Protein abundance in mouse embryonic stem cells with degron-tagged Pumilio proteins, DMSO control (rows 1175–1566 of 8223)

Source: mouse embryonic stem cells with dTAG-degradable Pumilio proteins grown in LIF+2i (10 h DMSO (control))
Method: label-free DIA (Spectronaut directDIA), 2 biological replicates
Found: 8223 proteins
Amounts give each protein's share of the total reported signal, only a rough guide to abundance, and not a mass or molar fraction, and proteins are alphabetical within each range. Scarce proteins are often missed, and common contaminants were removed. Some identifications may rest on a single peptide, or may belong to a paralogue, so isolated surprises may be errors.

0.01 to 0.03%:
Aarsd1, Alanyl-tRNA editing protein Aarsd1
Abcd3, ATP-binding cassette sub-family D member 3
Acad9, Complex I assembly factor ACAD9, mitochondrial
Acat2, Acetyl-CoA acetyltransferase, cytosolic
Acp1, Low molecular weight phosphotyrosine protein phosphatase
Actr1b, Beta-centractin
Add1, Alpha-adducin
Adgre5, Adhesion G protein-coupled receptor E5
Adpgk, ADP-dependent glucokinase
Adprh, ADP-ribosylhydrolase ARH1
Adsl, Adenylosuccinate lyase
Aebp2, Zinc finger protein AEBP2
Afdn, Afadin
Afg2a, ATPase family gene 2 protein homolog A
Agps, Alkyldihydroxyacetonephosphate synthase, peroxisomal
Ahctf1, Protein ELYS
Ak1, Adenylate kinase isoenzyme 1
Akr1b7, Aldo-keto reductase family 1 member B7
Alad, Delta-aminolevulinic acid dehydratase
Aldh3a2, Aldehyde dehydrogenase family 3 member A2
Aldh9a1, 4-trimethylaminobutyraldehyde dehydrogenase
Ankar, Ankyrin and armadillo repeat-containing protein
Anln, Anillin
Anxa11, Annexin A11
Ap1b1, AP-1 complex subunit beta-1
Ap1g1, AP-1 complex subunit gamma-1
Ap2a2, AP-2 complex subunit alpha-2
Ap2m1, AP-2 complex subunit mu
Arcn1, Coatomer subunit delta
Arglu1, Arginine and glutamate-rich protein 1
Arhgap1, Rho GTPase-activating protein 1
Arih2, E3 ubiquitin-protein ligase ARIH2
Arl3, ADP-ribosylation factor-like protein 3
Arpc5l, Actin-related protein 2/3 complex subunit 5-like protein
Atad3a, ATPase family AAA domain-containing protein 3A
Atp6v1f, V-type proton ATPase subunit F
Atp6v1h, V-type proton ATPase subunit H
Atrx, Transcriptional regulator ATRX
Bax, Apoptosis regulator BAX
Bckdha, 2-oxoisovalerate dehydrogenase subunit alpha, mitochondrial
Birc6, Dual E2 ubiquitin-conjugating enzyme/E3 ubiquitin-protein ligase BIRC6
Bola2, BolA-like protein 2
Brd4, Bromodomain-containing protein 4
Btf3l4, Transcription factor BTF3 homolog 4
Cbr3, Carbonyl reductase [NADPH] 3
Cbx1, Chromobox protein homolog 1
Ccar1, Cell division cycle and apoptosis regulator protein 1
Cd2bp2, CD2 antigen cytoplasmic tail-binding protein 2
Cd9, CD9 antigen
Cdc73, Parafibromin
Cdca8, Borealin
Cdk11b, Cyclin-dependent kinase 11B
Cdk9, Cyclin-dependent kinase 9
Cggbp1, CGG triplet repeat-binding protein 1
Chd2, Chromodomain-helicase-DNA-binding protein 2
Chek1, Serine/threonine-protein kinase Chk1
Cherp, Calcium homeostasis endoplasmic reticulum protein
Chmp3, Charged multivesicular body protein 3
Cisd1, CDGSH iron-sulfur domain-containing protein 1
Ckap4, Cytoskeleton-associated protein 4
Ckap5, Cytoskeleton-associated protein 5
Clpx, ATP-dependent clpX-like chaperone, mitochondrial
Cnot2, CCR4-NOT transcription complex subunit 2
Copb1, Coatomer subunit beta
Cops2, COP9 signalosome complex subunit 2
Cops6, COP9 signalosome complex subunit 6
Cpsf1, Cleavage and polyadenylation specificity factor subunit 1
Cpsf3, Cleavage and polyadenylation specificity factor subunit 3
Cpsf6, Cleavage and polyadenylation specificity factor subunit 6
Cpsf7, Cleavage and polyadenylation specificity factor subunit 7
Crkl, Crk-like protein
Cryz, Quinone oxidoreductase
Csrp2, Cysteine and glycine-rich protein 2
Cstb, Cystatin-B
Cstf3, Cleavage stimulation factor subunit 3
Cyfip1, Cytoplasmic FMR1-interacting protein 1
Cyp51a1, Lanosterol 14-alpha demethylase
Dcaf17, DDB1- and CUL4-associated factor 17
Dcakd, Dephospho-CoA kinase domain-containing protein
Dcps, m7GpppX diphosphatase
Dctpp1, dCTP pyrophosphatase 1
Ddah1, N(G),N(G)-dimethylarginine dimethylaminohydrolase 1
Ddx24, ATP-dependent RNA helicase DDX24
Ddx56, Probable ATP-dependent RNA helicase DDX56
Dhodh, Dihydroorotate dehydrogenase (quinone), mitochondrial
Dhx29, ATP-dependent RNA helicase DHX29
Dis3, Exosome complex exonuclease RRP44
Dld, Dihydrolipoyl dehydrogenase, mitochondrial
Dnmt3a, DNA (cytosine-5)-methyltransferase 3A
Dnttip2, Deoxynucleotidyltransferase terminal-interacting protein 2
Dpf2, Zinc finger protein ubi-d4
Dpp3, Dipeptidyl peptidase 3
Drg2, Developmentally-regulated GTP-binding protein 2
Ebna1bp2, Probable rRNA-processing protein EBP2
Eci1, Enoyl-CoA delta isomerase 1, mitochondrial
Ehd1, EH domain-containing protein 1
Eif1, Eukaryotic translation initiation factor 1
Eif1b, Eukaryotic translation initiation factor 1b
Eif2d, Eukaryotic translation initiation factor 2D
Eif3j2, Eukaryotic translation initiation factor 3 subunit J-B
Eif4ebp1, Eukaryotic translation initiation factor 4E-binding protein 1
Eif4g2, Eukaryotic translation initiation factor 4 gamma 2
Elac2, Zinc phosphodiesterase ELAC protein 2
Emg1, Ribosomal RNA small subunit methyltransferase NEP1
Eml2, Echinoderm microtubule-associated protein-like 2
Eny2, Transcription and mRNA export factor ENY2
Ephx2, Bifunctional epoxide hydrolase 2
Eppk1, Epiplakin
Ethe1, Persulfide dioxygenase ETHE1, mitochondrial
Exosc9, Exosome complex component RRP45
Faf1, FAS-associated factor 1
Far1, Fatty acyl-CoA reductase 1
Fdft1, Squalene synthase
Fignl1, Fidgetin-like protein 1
Fkbp5, Peptidyl-prolyl cis-trans isomerase FKBP5
Fkbp8, Peptidyl-prolyl cis-trans isomerase FKBP8
Folr1, Folate receptor alpha
Galnt2, Polypeptide N-acetylgalactosaminyltransferase 2
Gclm, Glutamate--cysteine ligase regulatory subunit
Gcsh, Glycine cleavage system H protein, mitochondrial
Gemin5, Gem-associated protein 5
Get4, Golgi to ER traffic protein 4 homolog
Gfer, FAD-linked sulfhydryl oxidase ALR
Gfm1, Elongation factor G, mitochondrial
Gfus, GDP-L-fucose synthase
Gga2, ADP-ribosylation factor-binding protein GGA2
Glb1, Beta-galactosidase
Glyr1, Cytokine-like nuclear factor N-PAC
Gna13, Guanine nucleotide-binding protein subunit alpha-13
Gng5, Guanine nucleotide-binding protein G(I)/G(S)/G(O) subunit gamma-5
Gnl2, Nucleolar GTP-binding protein 2
Gnpnat1, Glucosamine 6-phosphate N-acetyltransferase
Grb2, Growth factor receptor-bound protein 2
Grn, Progranulin
Gspt2, Eukaryotic peptide chain release factor GTP-binding subunit ERF3B
Gtse1, G2 and S phase-expressed protein 1
H2ac21, Histone H2A type 2-B
Hdgfl2, Hepatoma-derived growth factor-related protein 2
Heatr3, HEAT repeat-containing protein 3
Hibadh, 3-hydroxyisobutyrate dehydrogenase, mitochondrial
Hint2, Adenosine 5'-monophosphoramidase HINT2
Hip1r, Huntingtin-interacting protein 1-related protein
Hmga2, High mobility group protein HMGI-C
Hspbap1, HSPB1-associated protein 1
Hspg2, Basement membrane-specific heparan sulfate proteoglycan core protein
Iars2, Isoleucine--tRNA ligase, mitochondrial
Icam1, Intercellular adhesion molecule 1
Idh3g, Isocitrate dehydrogenase [NAD] subunit gamma 1, mitochondrial
Igf2r, Cation-independent mannose-6-phosphate receptor
Imp4, U3 small nucleolar ribonucleoprotein protein IMP4
Itga6, Integrin alpha-6
Jarid2, Protein Jumonji
Kat7, Histone acetyltransferase KAT7
Kdm3a, Lysine-specific demethylase 3A
Kdm5b, Lysine-specific demethylase 5B
Kif20a, Kinesin-like protein KIF20A
Kif23, Kinesin-like protein KIF23
Kif2c, Kinesin-like protein KIF2C
Kif5b, Kinesin-1 heavy chain
Kpna4, Importin subunit alpha-3
Larp7, La-related protein 7
Lig3, DNA ligase 3
Lman1, Protein ERGIC-53
Lmna, Prelamin-A/C
Lmnb2, Lamin-B2
Lrrc57, Leucine-rich repeat-containing protein 57
LRWD1, Leucine-rich repeat and WD repeat-containing protein 1
Lsm7, U6 snRNA-associated Sm-like protein LSm7
Lta4h, Leukotriene A-4 hydrolase
Luc7l2, Putative RNA-binding protein Luc7-like 2
Macroh2a2, Core histone macro-H2A.2
Map2k1, Dual specificity mitogen-activated protein kinase kinase 1
Map2k2, Dual specificity mitogen-activated protein kinase kinase 2
Mcmbp, Mini-chromosome maintenance complex-binding protein
Mdc1, Mediator of DNA damage checkpoint protein 1
Me2, NAD-dependent malic enzyme, mitochondrial
Mesd, LRP chaperone MESD
Mlec, Malectin
Morc3, MORC family CW-type zinc finger protein 3
Mov10, Putative helicase MOV-10
Mrpl22, Large ribosomal subunit protein uL22m
Mrpl47, Large ribosomal subunit protein uL29m
Mrps23, Small ribosomal subunit protein mS23
Mrps28, Small ribosomal subunit protein bS1m
Mrps30, Large ribosomal subunit protein mL65
Mrps5, Small ribosomal subunit protein uS5m
Msn, Moesin
Msto1, Protein misato homolog 1
Mta1, Metastasis-associated protein MTA1
Mta2, Metastasis-associated protein MTA2
Mtatp8, ATP synthase F(0) complex subunit 8
Mtf2, Metal-response element-binding transcription factor 2
Mtpn, Myotrophin
Mtx2, Metaxin-2
Mvp, Major vault protein
Myg1, MYG1 exonuclease
Myh10, Myosin-10
Myo1b, Unconventional myosin-Ib
Naa25, N-alpha-acetyltransferase 25, NatB auxiliary subunit
Naa50, N-alpha-acetyltransferase 50
Nans, N-acetylneuraminate-9-phosphate synthase
Nap1l4, Nucleosome assembly protein 1-like 4
Napa, Alpha-soluble NSF attachment protein
Ncstn, Nicastrin
Ndufa10, NADH dehydrogenase [ubiquinone] 1 alpha subcomplex subunit 10, mitochondrial
Ndufa9, NADH dehydrogenase [ubiquinone] 1 alpha subcomplex subunit 9, mitochondrial
Ndufb9, NADH dehydrogenase [ubiquinone] 1 beta subcomplex subunit 9
Ndufv2, NADH dehydrogenase [ubiquinone] flavoprotein 2, mitochondrial
Necap1, Adaptin ear-binding coat-associated protein 1
Nherf1, Na(+)/H(+) exchange regulatory cofactor NHE-RF1
Nif3l1, NIF3-like protein 1
Nit2, Omega-amidase NIT2
Nle1, Notchless protein homolog 1
Nln, Neurolysin, mitochondrial
Nmral1, NmrA-like family domain-containing protein 1
Noc2l, Nucleolar complex protein 2 homolog
Nol9, Polynucleotide 5'-hydroxyl-kinase NOL9
Npl, N-acetylneuraminate lyase
Nptn, Neuroplastin
Nrdc, Nardilysin
Nrm, Nurim
Nudcd1, NudC domain-containing protein 1
Nudt16l1, Tudor-interacting repair regulator protein
Nudt4, Diphosphoinositol polyphosphate phosphohydrolase 2
Nup88, Nuclear pore complex protein Nup88
Oga, Protein O-GlcNAcase
Ogdh, 2-oxoglutarate dehydrogenase complex component E1
P4ha1, Prolyl 4-hydroxylase subunit alpha-1
Pacsin2, Protein kinase C and casein kinase substrate in neurons protein 2
Pafah1b1, Platelet-activating factor acetylhydrolase IB subunit beta
Pafah1b2, Platelet-activating factor acetylhydrolase IB subunit alpha2
Palm3, Paralemmin-3
Papola, Poly(A) polymerase alpha
Pdcd10, Programmed cell death protein 10
Pdcd6, Programmed cell death protein 6
Pdcl3, Phosducin-like protein 3
Pdlim5, PDZ and LIM domain protein 5
Pfdn5, Prefoldin subunit 5
Pfkm, ATP-dependent 6-phosphofructokinase, muscle type
Pgam5, Serine/threonine-protein phosphatase PGAM5, mitochondrial
Pgrmc1, Membrane-associated progesterone receptor component 1
Phf11, PHD finger protein 11
Phf5a, PHD finger-like domain-containing protein 5A
Pin1, Peptidyl-prolyl cis-trans isomerase NIMA-interacting 1
Pipox, Peroxisomal sarcosine oxidase
Plp2, Proteolipid protein 2
Plrg1, Pleiotropic regulator 1
Pmpca, Mitochondrial-processing peptidase subunit alpha
Pnn, Pinin
Pno1, RNA-binding protein PNO1
Pnp, Purine nucleoside phosphorylase
Pogz, Pogo transposable element with ZNF domain
Pold2, DNA polymerase delta subunit 2
Pold3, DNA polymerase delta subunit 3
Polr2b, DNA-directed RNA polymerase II subunit RPB2
Pop5, Ribonuclease P/MRP protein subunit POP5
Ppig, Peptidyl-prolyl cis-trans isomerase G
Ppih, Peptidyl-prolyl cis-trans isomerase H
Ppil1, Peptidyl-prolyl cis-trans isomerase-like 1
Ppm1a, Protein phosphatase 1A
Ppm1b, Protein phosphatase 1B
Ppp1r7, Protein phosphatase 1 regulatory subunit 7
Ppp6c, Serine/threonine-protein phosphatase 6 catalytic subunit
Pqbp1, Polyglutamine-binding protein 1
Prdx5, Peroxiredoxin-5, mitochondrial
Prkaca, cAMP-dependent protein kinase catalytic subunit alpha
Prkdc, DNA-dependent protein kinase catalytic subunit
Prpf3, U4/U6 small nuclear ribonucleoprotein Prp3
Prpf38a, Pre-mRNA-splicing factor 38A
Prpf4, U4/U6 small nuclear ribonucleoprotein Prp4
Prpsap1, Phosphoribosyl pyrophosphate synthase-associated protein 1
Prpsap2, Phosphoribosyl pyrophosphate synthase-associated protein 2
Prrc2c, Protein PRRC2C
Prune1, Exopolyphosphatase PRUNE1
Psmd9, 26S proteasome non-ATPase regulatory subunit 9
Pspc1, Paraspeckle component 1
Ptk7, Inactive tyrosine-protein kinase 7
Ptms, Parathymosin
Ptrh2, Peptidyl-tRNA hydrolase 2, mitochondrial
Pum3, Pumilio homolog 3
Pwp1, Periodic tryptophan protein 1 homolog
Pym1, Partner of Y14 and mago
Q9D937, Uncharacterized protein C11orf98 homolog
Qdpr, Dihydropteridine reductase
Rab1b, Ras-related protein Rab-1B
Rab5a, Ras-related protein Rab-5A
Rabggta, Geranylgeranyl transferase type-2 subunit alpha
Rad23a, UV excision repair protein RAD23 homolog A
Rad51, DNA repair protein RAD51 homolog 1
Rae1, mRNA export factor
Raver1, Ribonucleoprotein PTB-binding 1
Rbbp7, Histone-binding protein RBBP7
Rbm10, RNA-binding protein 10
Rcl1, RNA 3'-terminal phosphate cyclase-like protein
Rfc2, Replication factor C subunit 2
Rnpep, Aminopeptidase B
Rpap1, RNA polymerase II-associated protein 1
Rpl22l1, Ribosomal protein eL22-like 1
Rrbp1, Ribosome-binding protein 1
Rrm2, Ribonucleoside-diphosphate reductase subunit M2
Rrp12, RRP12-like protein
Rrs1, Ribosome biogenesis regulatory protein homolog
RtcA, RNA 3'-terminal phosphate cyclase
Sall2, Sal-like protein 2
Sart1, U4/U6.U5 tri-snRNP-associated protein 1
Sart3, Spliceosome associated factor 3, U4/U6 recycling protein
Scp2, Sterol carrier protein 2
Scpep1, Retinoid-inducible serine carboxypeptidase
Scrib, Protein scribble homolog
Sec61a1, Protein transport protein Sec61 subunit alpha isoform 1
Seh1l, Nucleoporin SEH1
Septin9, Septin-9
Serpinb6, Serpin B6
Sf3b5, Splicing factor 3B subunit 5
Sfswap, Splicing factor, suppressor of white-apricot homolog
Sgta, Small glutamine-rich tetratricopeptide repeat-containing protein alpha
Skt, Sickle tail protein
Slc25a11, Mitochondrial 2-oxoglutarate/malate carrier protein
Sltm, SAFB-like transcription modulator
Slx9, Ribosome biogenesis protein SLX9 homolog
Smarcad1, SWI/SNF-related matrix-associated actin-dependent regulator of chromatin subfamily A containing DEAD/H box 1
Smc1a, Structural maintenance of chromosomes protein 1A
Smc2, Structural maintenance of chromosomes protein 2
Snap23, Synaptosomal-associated protein 23
Snrpb2, U2 small nuclear ribonucleoprotein B''
Snx3, Sorting nexin-3
Spag7, Sperm-associated antigen 7
Srp54, Signal recognition particle subunit SRP54
Srp68, Signal recognition particle subunit SRP68
Srp9, Signal recognition particle 9 kDa protein
Srpk1, SRSF protein kinase 1
Ssu72, RNA polymerase II subunit A C-terminal domain phosphatase SSU72
Stt3b, Dolichyl-diphosphooligosaccharide--protein glycosyltransferase subunit STT3B
Suclg2, Succinate--CoA ligase [GDP-forming] subunit beta, mitochondrial
Supt4h1a/Supt4h1b, Transcription elongation factor SPT4-A
Taf10, Transcription initiation factor TFIID subunit 10
Tagln2, Transgelin-2
Tbca, Tubulin-specific chaperone A
Tbl3, Transducin beta-like protein 3
Tbrg4, FAST kinase domain-containing protein 4
Tet2, Methylcytosine dioxygenase TET2
Tex10, Testis-expressed protein 10
Thada, tRNA (32-2'-O)-methyltransferase regulator THADA
Thoc1, THO complex subunit 1
Thoc2, THO complex subunit 2
Tia1, Cytotoxic granule associated RNA binding protein TIA1
Timm8b, Mitochondrial import inner membrane translocase subunit Tim8 B
Tjp1, Tight junction protein 1
Tk1, Thymidine kinase, cytosolic
Tmed10, Transmembrane emp24 domain-containing protein 10
Tmed9, Transmembrane emp24 domain-containing protein 9
Tomm20, Mitochondrial import receptor subunit TOM20 homolog
Tpp2, Tripeptidyl-peptidase 2
Trim24, Transcription intermediary factor 1-alpha
Trmt2a, tRNA (uracil-5-)-methyltransferase homolog A
Tsfm, Elongation factor Ts, mitochondrial
Tsn, Translin
Txnrd2, Thioredoxin reductase 2, mitochondrial
Uap1l1, UDP-N-acetylhexosamine pyrophosphorylase-like protein 1
Ubap2l, Ubiquitin-associated protein 2-like
Ubxn7, UBX domain-containing protein 7
Uchl1, Ubiquitin carboxyl-terminal hydrolase isozyme L1
Uck2, Uridine-cytidine kinase 2
Ufl1, E3 UFM1-protein ligase 1
Ugdh, UDP-glucose 6-dehydrogenase
Uqcr10, Cytochrome b-c1 complex subunit 9
Uqcrb, Cytochrome b-c1 complex subunit 7
Urod, Uroporphyrinogen decarboxylase
Uso1, General vesicular transport factor p115
Usp4, Ubiquitin carboxyl-terminal hydrolase 4
Utp4, U3 small nucleolar RNA-associated protein 4 homolog
Vapb, Vesicle-associated membrane protein-associated protein B
Vat1, Synaptic vesicle membrane protein VAT-1 homolog
Vbp1, Prefoldin subunit 3
Vps25, Vacuolar protein-sorting-associated protein 25
Vps26a, Vacuolar protein sorting-associated protein 26A
Vps35, Vacuolar protein sorting-associated protein 35
Vrk1, Serine/threonine-protein kinase VRK1
Wars1, Tryptophan--tRNA ligase, cytoplasmic
Wdr3, WD repeat-containing protein 3
Wdr46, WD repeat-containing protein 46
Wdr74, WD repeat-containing protein 74
Wdr82, WD repeat-containing protein 82
Wdtc1, WD and tetratricopeptide repeats protein 1
Yars1, Tyrosine--tRNA ligase, cytoplasmic
Yes1, Tyrosine-protein kinase Yes
Yme1l1, ATP-dependent zinc metalloprotease YME1L1
Zc3h11a, Zinc finger CCCH domain-containing protein 11A
Zcchc8, Zinc finger CCHC domain-containing protein 8
Zfp57, Zinc finger protein 57
Zmym4, Zinc finger MYM-type protein 4
Znf428, Zinc finger protein 428